== Negative-mode metabolites in LPS-primed mouse peritoneal macrophages not exposed to target cells (4 h) ==

Mouse peritoneal macrophages were primed with LPS, which drives an inflammatory metabolic state. These control cells were not offered any target cells. They were sorted, pelleted and analysed by LC-MS in negative ion mode, which captures acidic metabolites such as organic acids and sugar phosphates.

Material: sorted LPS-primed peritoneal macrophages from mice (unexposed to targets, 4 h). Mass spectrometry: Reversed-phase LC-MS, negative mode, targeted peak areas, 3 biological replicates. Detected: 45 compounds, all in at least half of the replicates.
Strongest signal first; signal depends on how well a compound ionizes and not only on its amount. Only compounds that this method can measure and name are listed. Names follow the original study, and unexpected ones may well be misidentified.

Phosphate
Glucose
Pyrophosphate
Glyceraldehyde 3-phosphate or Dihydroxyacetone phosphate
Lactic acid
Itaconic acid
Citric acid
Glycolic acid
IDP
Fructose 1,6-bisphosphate
Phosphoethanolamine
2-Methyleneglutaric acid
Malic acid
Pimelic acid
Pyruvic acid
Taurine
Glucono-1,5-lactone
Succinic acid
9-Oxononanoic acid
2-Hydroxyglutaric acid or Citramalic acid
Glucose 6-phosphate
Sphinganine 1-phosphate
Ribose
2-Phosphoglyceric acid or 3-Phosphoglyceric acid
Ascorbic acid
Ribose 1-phosphate
Glutathione
UDP
Cysteic acid
Phosphocreatine
Phosphoenolpyruvic acid
Acetyl phosphate
Glycerol 3-phosphate
ATP
Dehydroascorbic acid
Fumaric acid
Sedoheptulose 1-phosphate
Pyridoxal
Anthranilic acid
UTP
2-Oxoglutaric acid
UDP-N-acetylglucosamine
UDP-glucose
6-Pyruvoyltetrahydropterin
Indole-3-acetaldehyde

Itaconic acid is among the leading signals. Inflammatory macrophages make it from the citric acid cycle intermediate aconitate through the LPS-induced enzyme ACOD1 (IRG1). Glycolytic intermediates such as triose phosphates, fructose 1,6-bisphosphate and lactate are also prominent, in line with the glycolytic shift of LPS-activated macrophages.